== Kryptolebias marmoratus keratin, type II cytoskeletal 8-like (XP_017266814.1) ==

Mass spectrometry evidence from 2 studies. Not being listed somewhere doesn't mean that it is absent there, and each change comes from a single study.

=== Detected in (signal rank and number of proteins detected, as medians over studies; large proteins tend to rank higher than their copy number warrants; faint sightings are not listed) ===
liver | #14 of 800 (1 study)
gonad | #10 of 370 (1 study)
brain | #24 of 810 (1 study)
forebrain | #52 of 1200 (1 study)